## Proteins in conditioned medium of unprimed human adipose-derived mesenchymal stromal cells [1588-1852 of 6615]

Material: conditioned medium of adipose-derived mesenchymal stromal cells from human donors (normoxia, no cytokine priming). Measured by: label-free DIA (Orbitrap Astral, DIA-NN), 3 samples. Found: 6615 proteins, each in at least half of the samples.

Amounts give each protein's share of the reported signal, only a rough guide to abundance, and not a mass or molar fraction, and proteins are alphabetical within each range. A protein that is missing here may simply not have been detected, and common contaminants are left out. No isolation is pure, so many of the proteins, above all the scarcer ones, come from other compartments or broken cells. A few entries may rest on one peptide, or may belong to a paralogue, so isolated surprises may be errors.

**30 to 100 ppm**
gene	protein name
ABCC4	ATP-binding cassette sub-family C member 4
ADAMTS1	A disintegrin and metalloproteinase with thrombospondin motifs 1
ADAMTS2	A disintegrin and metalloproteinase with thrombospondin motifs 2
ADD1	Alpha-adducin
ADH1B	All-trans-retinol dehydrogenase [NAD(+)] ADH1B
ADPRS	ADP-ribosylhydrolase ARH3
ADSS2	Adenylosuccinate synthetase isozyme 2
AKAP12	A-kinase anchor protein 12
AKR7A2	Aflatoxin B1 aldehyde reductase member 2
ALDH18A1	Delta-1-pyrroline-5-carboxylate synthase
ANKFY1	Rabankyrin-5
ANXA11	Annexin A11
ANXA4	Annexin A4
AP2A2	AP-2 complex subunit alpha-2
APEH	Acylamino-acid-releasing enzyme
APLP2	Amyloid beta precursor like protein 2
ARL6IP5	PRA1 family protein 3
ASL	Argininosuccinate lyase
ASNS	Asparagine synthetase [glutamine-hydrolyzing]
ASS1	Argininosuccinate synthase
ATP2A2	Sarcoplasmic/endoplasmic reticulum calcium ATPase 2
ATP2B4	Plasma membrane calcium-transporting ATPase 4
ATP5MG	ATP synthase F(0) complex subunit g, mitochondrial
ATP5PB	ATP synthase peripheral stalk subunit b, mitochondrial
ATP6V1G1	V-type proton ATPase subunit G 1
BCLAF1	Bcl-2-associated transcription factor 1
BLVRA	Biliverdin reductase A
BLVRB	Flavin reductase (NADPH)
BMPER	BMP-binding endothelial regulator protein
BOLA2	BolA-like protein 2
BPNT2	Golgi-resident adenosine 3',5'-bisphosphate 3'-phosphatase
BZW1	eIF5-mimic protein 2
C1QTNF1	Complement C1q tumor necrosis factor-related protein 1
C1QTNF5	Complement C1q tumor necrosis factor-related protein 5
CAD	Multifunctional protein CAD
CAMK2D	Calcium/calmodulin-dependent protein kinase type II subunit delta
CAST	Calpastatin
CCDC25	Coiled-coil domain-containing protein 25
CEP170	Centrosomal protein of 170 kDa
CHGA	Chromogranin-A
CHST11	Carbohydrate sulfotransferase 11
CLMP	CXADR-like membrane protein
CLPP	ATP-dependent Clp protease proteolytic subunit, mitochondrial
CNBP	CCHC-type zinc finger nucleic acid binding protein
CNTN1	Contactin-1
COMMD3	COMM domain-containing protein 3
COPS7A	COP9 signalosome complex subunit 7a
CPNE1	Copine-1
CRIP2	Cysteine-rich protein 2
CTSO	Cathepsin O
CWC27	Spliceosome-associated protein CWC27 homolog
CYB5A	Cytochrome b5
CYFIP1	Cytoplasmic FMR1-interacting protein 1
DCTN5	Dynactin subunit 5
DIAPH2	Protein diaphanous homolog 2
DIS3	Exosome complex exonuclease RRP44
DKK1	Dickkopf-related protein 1
DLAT	Dihydrolipoyllysine-residue acetyltransferase component of pyruvate dehydrogenase complex, mitochondrial
DNAJB11	DnaJ homolog subfamily B member 11
DNAJC10	DnaJ homolog subfamily C member 10
DNM2	Dynamin-2
DNPEP	Aspartyl aminopeptidase
DYNC1LI1	Cytoplasmic dynein 1 light intermediate chain 1
DYNLRB1	Dynein light chain roadblock-type 1
ECHDC1	Ethylmalonyl-CoA decarboxylase
ECI1	Enoyl-CoA delta isomerase 1, mitochondrial
ECM2	Extracellular matrix protein 2
EFHD2	EF-hand domain-containing protein D2
EGFR	Epidermal growth factor receptor
EIF1	Eukaryotic translation initiation factor 1
EIF1AY	Eukaryotic translation initiation factor 1A, Y-chromosomal
EIF2A	Eukaryotic translation initiation factor 2A
EIF2B1	Translation initiation factor eIF2B subunit alpha
EIF3J	Eukaryotic translation initiation factor 3 subunit J
EPB41L2	Band 4.1-like protein 2
EPHX1	Epoxide hydrolase 1
ESYT1	Extended synaptotagmin-1
F13A1	Coagulation factor XIII A chain
FAM120A	Constitutive coactivator of PPAR-gamma-like protein 1
FARP1	FERM, ARHGEF and pleckstrin domain-containing protein 1
FAS	Tumor necrosis factor receptor superfamily member 6
FAU	Ubiquitin-like FUBI-ribosomal protein eS30 fusion protein
FBLN7	Fibulin-7
FIS1	Mitochondrial fission 1 protein
FRZB	Secreted frizzled-related protein 3
FXR1	RNA-binding protein FXR1
GALNT12	Polypeptide N-acetylgalactosaminyltransferase 12
GALNT5	Polypeptide N-acetylgalactosaminyltransferase 5
GBP1	Guanylate-binding protein 1
GLTP	Glycolipid transfer protein
GNA11	Guanine nucleotide-binding protein subunit alpha-11
GNPDA2	Glucosamine-6-phosphate deaminase 2
GNPNAT1	Glucosamine 6-phosphate N-acetyltransferase
GOLIM4	Golgi integral membrane protein 4
GORASP2	Golgi reassembly-stacking protein 2
GOSR1	Golgi SNAP receptor complex member 1
GOT2	Aspartate aminotransferase, mitochondrial
GPC6	Glypican-6
GPD2	Glycerol-3-phosphate dehydrogenase, mitochondrial
GPX8	Probable glutathione peroxidase 8
GREM2	Gremlin-2
GRPEL1	GrpE protein homolog 1, mitochondrial
GSTK1	Glutathione S-transferase kappa 1
H1-0	Histone H1.0
HDGFL2	Hepatoma-derived growth factor-related protein 2
HECTD1	E3 ubiquitin-protein ligase HECTD1
HMGB2	High mobility group protein B2
HNRNPUL2	Heterogeneous nuclear ribonucleoprotein U-like protein 2
HSD17B10	3-hydroxyacyl-CoA dehydrogenase type-2
HTRA3	Serine protease HTRA3
IDI1	Isopentenyl-diphosphate Delta-isomerase 1
IKBKB	Inhibitor of nuclear factor kappa-B kinase subunit beta
ILKAP	Integrin-linked kinase-associated serine/threonine phosphatase 2C
IRGQ	Immunity-related GTPase family Q protein
ISG15	Ubiquitin-like protein ISG15
ITGB2	Integrin beta-2
LAMTOR3	Ragulator complex protein LAMTOR3
LAMTOR4	Ragulator complex protein LAMTOR4
LIMA1	LIM domain and actin-binding protein 1
LRRC15	Leucine-rich repeat-containing protein 15
LRRK1	Leucine-rich repeat serine/threonine-protein kinase 1
LSS	Lanosterol synthase
MAP2K7	Dual specificity mitogen-activated protein kinase kinase 7
MAP7D3	MAP7 domain-containing protein 3
MAPK3	Mitogen-activated protein kinase 3
MATN2	Matrilin-2
MATN3	Matrilin-3
MCM2	DNA replication licensing factor MCM2
MCM3	DNA replication licensing factor MCM3
MEGF8	Multiple epidermal growth factor-like domains protein 8
MGAT2	Alpha-1,6-mannosyl-glycoprotein 2-beta-N-acetylglucosaminyltransferase
MICALL2	MICAL-like protein 2
MIX23	Protein MIX23
MOB1A	MOB kinase activator 1A
MTCH2	Mitochondrial carrier homolog 2
MVD	Diphosphomevalonate decarboxylase
MYCBP	c-Myc-binding protein
NAA10	N-alpha-acetyltransferase 10
NAT10	RNA cytidine acetyltransferase
NCLN	BOS complex subunit NCLN
NDST1	Bifunctional heparan sulfate N-deacetylase/N-sulfotransferase 1
NDUFAB1	Acyl carrier protein, mitochondrial
NDUFB10	NADH dehydrogenase [ubiquinone] 1 beta subcomplex subunit 10
NES	Nestin
NFASC	Neurofascin
NIF3L1	NIF3-like protein 1
NIT2	Omega-amidase NIT2
NNT	NAD(P) transhydrogenase, mitochondrial
NOMO2	BOS complex subunit NOMO2
NOP56	Nucleolar protein 56
NOP58	Nucleolar protein 58
NRAS	GTPase NRas
NRP2	Neuropilin-2
NSFL1C	NSFL1 cofactor p47
NTM	Neurotrimin
NTNG1	Netrin-G1
NUDT9	ADP-ribose pyrophosphatase, mitochondrial
NUMA1	Nuclear mitotic apparatus protein 1
NUP93	Nuclear pore complex protein Nup93
P3H3	Prolyl 3-hydroxylase 3
PAK2	Serine/threonine-protein kinase PAK 2
PCDHGA12	Protocadherin gamma-A12
PCYOX1	Prenylcysteine oxidase 1
PDCD1LG2	Programmed cell death 1 ligand 2
PDHB	Pyruvate dehydrogenase E1 component subunit beta, mitochondrial
PDLIM1	PDZ and LIM domain protein 1
PGLYRP2	N-acetylmuramoyl-L-alanine amidase
PIN1	Peptidyl-prolyl cis-trans isomerase NIMA-interacting 1
PITHD1	PITH domain-containing protein 1
PLA2G4A	Cytosolic phospholipase A2
PLAUR	Urokinase plasminogen activator surface receptor
POGLUT3	Protein O-glucosyltransferase 3
POMGNT1	Protein O-linked-mannose beta-1,2-N-acetylglucosaminyltransferase 1
POP1	Ribonucleases P/MRP protein subunit POP1
PPIF	Peptidyl-prolyl cis-trans isomerase F, mitochondrial
PPL	Periplakin
PPME1	Protein phosphatase methylesterase 1
PPP2R5D	Serine/threonine-protein phosphatase 2A 56 kDa regulatory subunit delta isoform
PPP5C	Serine/threonine-protein phosphatase 5
PRAF2	PRA1 family protein 2
PRKAR2A	cAMP-dependent protein kinase type II-alpha regulatory subunit
PRPS1	Ribose-phosphate pyrophosphokinase 1
PRRC1	Protein PRRC1
PSMD10	26S proteasome non-ATPase regulatory subunit 10
PSMD5	26S proteasome non-ATPase regulatory subunit 5
PSPH	Phosphoserine phosphatase
PTGES	Prostaglandin E synthase
PTPN11	Tyrosine-protein phosphatase non-receptor type 11
PTPRK	Receptor-type tyrosine-protein phosphatase kappa
PVR	Poliovirus receptor
RAB18	Ras-related protein Rab-18
RAB3GAP1	Rab3 GTPase-activating protein catalytic subunit
RAD23A	UV excision repair protein RAD23 homolog A
RAI14	Ankycorbin
RALA	Ras-related protein Ral-A
RANBP6	Ran-binding protein 6
RASA1	Ras GTPase-activating protein 1
RBBP4	Histone-binding protein RBBP4
RCC1	Regulator of chromosome condensation
RCC2	Protein RCC2
RNPS1	RNA-binding protein with serine-rich domain 1
RPE	Ribulose-phosphate 3-epimerase
RPS15	Small ribosomal subunit protein uS19
RPS27L	Ribosomal protein eS27-like
RTCA	RNA 3'-terminal phosphate cyclase
RWDD1	RWD domain-containing protein 1
SCPEP1	Retinoid-inducible serine carboxypeptidase
SDC4	Syndecan-4
SDHB	Succinate dehydrogenase [ubiquinone] iron-sulfur subunit, mitochondrial
SEC61A1	Protein transport protein Sec61 subunit alpha isoform 1
SEC61G	Protein transport protein Sec61 subunit gamma
SEMA3C	Semaphorin-3C
SERPINB8	Serpin B8
SF3A3	Splicing factor 3A subunit 3
SF3B1	Splicing factor 3B subunit 1
SFXN3	Sideroflexin-3
SLC12A4	Solute carrier family 12 member 4
SLC44A1	Choline transporter-like protein 1
SLC9A1	Sodium/hydrogen exchanger 1
SLIT2	Slit homolog 2 protein
SLIT3	Slit homolog 3 protein
SMYD5	Protein-lysine N-trimethyltransferase SMYD5
SNRNP200	U5 small nuclear ribonucleoprotein 200 kDa helicase
SNX6	Sorting nexin-6
SPCS2	Signal peptidase complex subunit 2
SRC	Proto-oncogene tyrosine-protein kinase Src
SRPRB	Signal recognition particle receptor subunit beta
SRSF10	Serine/arginine-rich splicing factor 10
SRSF4	Serine/arginine-rich splicing factor 4
SSRP1	FACT complex subunit SSRP1
STAM	Signal transducing adapter molecule 1
SUCLG2	Succinate--CoA ligase [GDP-forming] subunit beta, mitochondrial
TAX1BP3	Tax1-binding protein 3
THRAP3	Thyroid hormone receptor-associated protein 3
TIGAR	Fructose-2,6-bisphosphatase TIGAR
TIMM8A	Mitochondrial import inner membrane translocase subunit Tim8 A
TIPRL	TIP41-like protein
TMED2	Transmembrane emp24 domain-containing protein 2
TMED8	Protein TMED8
TMEM258	Dolichyl-diphosphooligosaccharide--protein glycosyltransferase subunit TMEM258
TMOD3	Tropomodulin-3
TMX3	Protein disulfide-isomerase TMX3
TNKS1BP1	182 kDa tankyrase-1-binding protein
TOR1B	Torsin-1B
TPR	Nucleoprotein TPR
TRAPPC3	Trafficking protein particle complex subunit 3
TRIM25	E3 ubiquitin/ISG15 ligase TRIM25
TSNAX	Translin-associated protein X
TXN2	Thioredoxin, mitochondrial
TYMP	Thymidine phosphorylase
UBAP2L	Ubiquitin-associated protein 2-like
UBQLN1	Ubiquilin-1
UBQLN4	Ubiquilin-4
UBR4	E3 ubiquitin-protein ligase UBR4
UBXN1	UBX domain-containing protein 1
UFC1	Ubiquitin-fold modifier-conjugating enzyme 1
UFD1	Ubiquitin recognition factor in ER-associated degradation protein 1
ULBP2	UL16-binding protein 2
UPF1	Regulator of nonsense transcripts 1
UQCRB	Cytochrome b-c1 complex subunit 7
USP7	Ubiquitin carboxyl-terminal hydrolase 7
VKORC1	Vitamin K epoxide reductase complex subunit 1
VNN2	Pantetheine hydrolase VNN2
XPOT	Exportin-T
ZNRD2	Protein ZNRD2